RpS3A – Small ribosomal subunit protein eS1, Anopheles gambiae

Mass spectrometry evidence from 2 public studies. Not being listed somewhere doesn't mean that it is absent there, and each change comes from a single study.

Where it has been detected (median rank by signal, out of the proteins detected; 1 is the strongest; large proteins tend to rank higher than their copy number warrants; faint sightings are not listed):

- Ag55 cells (Anopheles gambiae with Autographa californica multiple nucleopolyhedrovirus) [rank 49 of 1300 (1 study)]
- salivary gland (Anopheles gambiae with Plasmodium berghei) [rank 160 of 3000 (1 study)]
- salivary gland [rank 150 of 2600 (1 study)]